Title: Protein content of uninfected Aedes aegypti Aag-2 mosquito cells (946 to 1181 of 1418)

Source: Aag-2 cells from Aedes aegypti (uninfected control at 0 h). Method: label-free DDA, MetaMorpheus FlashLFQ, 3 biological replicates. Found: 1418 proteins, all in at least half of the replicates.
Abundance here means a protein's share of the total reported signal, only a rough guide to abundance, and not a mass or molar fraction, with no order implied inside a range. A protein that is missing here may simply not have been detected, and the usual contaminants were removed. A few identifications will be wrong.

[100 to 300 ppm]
Gene	Description
1.10674e+08	Synapse-associated protein
1.106757e+08	DUF1681 domain-containing protein
1.106814e+08	39S ribosomal protein L17, mitochondrial
110674166	Signal peptidase complex catalytic subunit SEC11
110676828	Replication factor C subunit 3
110676852	glutathione transferase
110680525	Membrane trafficking protein emp24/gp25/p24 family member
110681506	Large ribosomal subunit protein mL43
2.368796e+07	Pre-mRNA-processing factor 31
2.368799e+07	DNA ligase
23687553	Ketoreductase domain-containing protein
5563589	Secretory carrier-associated membrane protein
5563731	Kinesin eg-5
5563793	Protein MON2 homolog
5563890	Uncharacterized protein
5563951	Flotillin-2
5564063	ZAD domain-containing protein
5564158	Acyl-coa dehydrogenase
5564319	Uncharacterized protein
5564364	Protein farnesyltransferase alpha subunit
5564400	Kinesin-like protein
5564487	Serine/threonine-protein phosphatase
5564504	Uncharacterized protein
5564524	HDAC_interact domain-containing protein
5564534	Phosphatidylglycerophosphatase and protein-tyrosine phosphatase 1
5564588	Rab proteins geranylgeranyltransferase component A
5564589	Cysteinyl-tRNA synthetase
5564707	Uncharacterized protein
5564756	Cytochrome P450
5564781	RNA helicase
5564797	Importin 9 (imp9) (ran-binding protein 9)
5564872	Ribosome production factor 2 homolog
5564925	S-adenosylmethionine synthase
5564950	AMP dependent coa ligase
5565108	Histone deacetylase
5565144	Condensin complex subunit 1
5565160	KH domain-containing protein
5565224	Septin
5565246	Glutamate synthase (NADH)
5565366	Very long-chain specific acyl-CoA dehydrogenase, mitochondrial
5565541	NADH dehydrogenase, putative
5565760	Phospholipid-transporting ATPase
5566233	Uncharacterized protein
5566297	PAP-associated domain-containing protein
5566370	Dynein light chain roadblock
5566388	Uncharacterized protein
5566461	Cyclin-G-associated kinase
5566477	E3 ubiquitin-protein transferase MAEA
5566485	Multifunctional fusion protein
5566520	Uncharacterized protein
5566542	Uncharacterized protein
5566668	Succinate--CoA ligase
5566689	Uncharacterized protein
5566848	Proteasome activator complex subunit 4
5566861	Golgin subfamily A conserved domain-containing protein
5566888	Tetratricopeptide repeat protein, putative
5566944	Microtubule associated protein xmap215
5567153	Uncharacterized protein
5567260	Complex 1 LYR protein domain-containing protein
5567286	NADH dehydrogenase [ubiquinone] 1 subunit C2
5567298	Chromo domain-containing protein
5567360	Uncharacterized protein
5567448	Uncharacterized protein
5567454	Uncharacterized protein
5567592	Histone acetyltransferase type B catalytic subunit
5567908	Ribose-phosphate pyrophosphokinase 1,2
5567933	High temperature requirement protein A2
5568313	Gem-associated protein 2
5568333	UBP-type domain-containing protein
5568403	Uncharacterized protein
5568502	Ensconsin
5568538	Transcription elongation factor spt6
5568586	ATP-dependent transporter
5568807	Signal recognition particle 14 kDa protein
5568987	Ribosomal RNA-processing protein 14/surfeit locus protein 6 C-terminal domain-containing protein
5569005	Uncharacterized protein
5569161	Fibronectin type-III domain-containing protein
5569181	Signal sequence receptor subunit gamma
5569203	Mitotic checkpoint protein BUB3
5569249	Uncharacterized protein
5569471	Phosphatidylinositol-3-phosphatase SAC1
5569604	EF-hand domain-containing protein
5569668	WW domain-containing oxidoreductase
5569767	Short chain type dehydrogenase
5569787	Eukaryotic translation initiation factor 4 gamma 2
5569859	glutathione transferase
5569921	Cytoplasmic FMR1-interacting protein
5570313	Eukaryotic translation initiation factor 2A
5570348	Spermine synthase
5570524	Proteasome inhibitor PI31 subunit
5570540	LEM domain-containing protein
5570559	2-oxoisovalerate dehydrogenase subunit alpha
5570576	Rod_C domain-containing protein
5570923	Dynamin-associated protein
5570997	Anillin/rhotekin (rtkn)
5571014	Uncharacterized protein
5571093	DUF753 domain-containing protein
5571107	Zinc finger protein
5571126	Vesicle associated protein, putative
5571267	Uncharacterized protein
5571303	Protein kinase domain-containing protein
5571427	Uncharacterized protein
5571484	Microtubule binding protein, putative
5571662	Structural maintenance of chromosomes protein
5571900	small monomeric GTPase
5571971	Uncharacterized protein
5571976	Coactosin-like protein
5571980	Ubiquitin carboxyl-terminal hydrolase MINDY
5572078	AP-1 complex subunit gamma
5572081	Uncharacterized protein
5572106	Tripeptidyl-peptidase 2
5572242	U6 snRNA-associated Sm-like protein LSm3
5572256	Signal transducer and activator of transcription
5572366	Endophilin b
5572378	Dihydrolipoamide acetyltransferase component of pyruvate dehydrogenase complex
5572478	Vacuolar H+-ATPase V1 sector subunit D
5572534	Nucleolar GTP-binding protein 1
5572595	RNA helicase
5572666	Sepiapterin reductase
5572732	Uncharacterized protein
5572753	Uncharacterized protein
5573260	ATP-binding cassette sub-family F member 3
5573487	Uncharacterized protein
5573536	Modifier of mdg4
5573600	Uncharacterized protein
5573623	1,4-alpha-glucan branching enzyme
5573679	Oxidoreductase
5573854	DNA-(apurinic or apyrimidinic site) endonuclease
5573889	Uncharacterized protein
5573942	Chromo domain-containing protein
5573976	Isopropylmalate dehydrogenase-like domain-containing protein
5574420	Succinyl-CoA:3-ketoacid-coenzyme A transferase
5574522	Large ribosomal subunit protein mL38
5574590	Short-chain dehydrogenase
5574606	N-acetylglucosamine-6-phosphate deacetylase
5574614	Innexin
5574615	Signaling protein
5574629	RRM domain-containing protein
5574676	Uncharacterized protein
5574814	Endophilin-A
5574881	Chitinase
5574897	Integral membrane pore glycoprotein gp210, putative
5575082	Ribose-5-phosphate isomerase
5575232	Nuclear pore protein
5575234	Mitotic control protein dis3
5575275	Uncharacterized protein
5575492	Cytochrome c1, heme protein, mitochondrial
5575775	Mff-like domain-containing protein
5575777	MIR domain-containing protein
5575934	Uncharacterized protein
5576031	Mitochondrial ribosomal protein L24
5576043	Presequence protease, mitochondrial
5576059	Ankyrin_rpt-contain_dom domain-containing protein
5576074	Mannosyl-glycoprotein endo-beta-N-acetylglucosaminidase
5576111	Zinc finger protein
5576119	DNA replication licensing factor MCM5
5576199	Uncharacterized protein
5576204	Dimethylargininase
5576268	Uncharacterized protein
5576401	Nucleoporin Nup133/Nup155-like N-terminal domain-containing protein
5576410	IMD pathway signalling I-Kappa-B Kinase 2 (IKK2 IKK-gamma)
5576413	Tumor suppressor protein, putative
5576427	Wiskott-Aldrich syndrome protein family member
5576483	4a-hydroxytetrahydrobiopterin dehydratase
5576878	NudC domain-containing protein 1
5577048	Importin subunit alpha
5577083	Uracil phosphoribosyltransferase homolog
5577174	Prokaryotic-type class I peptide chain release factors domain-containing protein
5577334	MMS19 nucleotide excision repair protein
5577336	Tight junction protein ZO-1
5577561	Uncharacterized protein
5577637	Low molecular weight phosphotyrosine protein phosphatase
5578103	Regulator of microtubule dynamics protein 1
5578265	GDI interacting protein, putative
5578343	Centromere/microtubule binding protein cbf5
5578443	Leucine zipper-EF-hand-containing transmembrane protein 1
5578445	U6 snRNA-associated Sm-like protein LSm1
5578517	ENTH domain-containing protein
5578654	PPPDE domain-containing protein
5578868	ANK_REP_REGION domain-containing protein
5579023	tRNA (cytosine(34)-C(5))-methyltransferase
5579058	WD repeat domain phosphoinositide-interacting protein 2
5579109	Dynamin-like 120 kDa protein, form S1
5579115	Uncharacterized protein
5579200	Bromodomain adjacent to zinc finger domain protein 1A
5579820	Adenosylhomocysteinase
5580057	CRAL-TRIO domain-containing protein
5580107	Group ii plp decarboxylase
5580264	Pyrazinamidase/nicotinamidase
A0A0P6ISZ6	Putative u4/u6-associated splicing factor prp4
A0A0P6IV51	Putative fry-like conserved
A0A0P6J6M3	Putative 5-formyltetrahydrofolate cyclo-ligase
A0A0P6K118	H/ACA ribonucleoprotein complex subunit
A0A1S4F2V5	Cathepsin L-like peptidase
AAEL005041	Ribosome biogenesis protein WDR12 homolog
AaeL_AAEL000385	AAEL000385-PA
AaeL_AAEL000883	AAEL000883-PA
AaeL_AAEL001158	Fructose-bisphosphatase
AaeL_AAEL001887	Glutamine synthetase
AaeL_AAEL002324	Vacuolar protein sorting-associated protein 28 homolog
AaeL_AAEL002976	AAEL002976-PA
AaeL_AAEL003006	pseudouridine 5'-phosphatase
AaeL_AAEL003466	Cullin-4A
AaeL_AAEL005170	AAEL005170-PA
AaeL_AAEL007662	Casein kinase I isoform alpha
AaeL_AAEL008880	Cytochrome c oxidase subunit
AaeL_AAEL010371	AAEL010371-PA
AaeL_AAEL010586	Coiled-coil domain-containing protein 25
AaeL_AAEL011963	AAEL011963-PA
AaeL_AAEL012569	AAEL012569-PA
AaeL_AAEL014931	ADP-ribosyl cyclase/cyclic ADP-ribose hydrolase
ACT-1	Actin-1
Ars2	Serrate RNA effector molecule homolog
Cbp80	Nuclear cap-binding protein subunit 1
Gnpda1	Glucosamine-6-phosphate deaminase
pont	RuvB-like helicase 1
twf	Twinfilin

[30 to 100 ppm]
Gene	Protein name
5564333	Opioid-binding protein/cell adhesion molecule, putative
5565120	Nuclear pore complex protein Nup214
5566494	RRM domain-containing protein
5568190	Ribosome maturation protein SBDS
5571928	Mitochondrial 28s ribosomal protein s27
5572990	Probable ATP-dependent RNA helicase spindle-E
5574282	Chaperone protein DNAj
5574612	Guanine nucleotide-binding protein-like 3 homolog
5575372	Uncharacterized protein
5576019	Uncharacterized protein
5576906	WD-repeat protein
5578530	RNA helicase aquarius
5578920	Uncharacterized protein
5579902	Tyrosine--tRNA ligase
AaeL_AAEL003605	Splicing factor 3B subunit 1
AaeL_AAEL012801	Sphingolipid 4-desaturase
AaeL_AAEL014294	AAEL014294-PA
AaeL_AAEL015337	Glucosidase II subunit alpha
SUI1	Eukaryotic translation initiation factor eIF1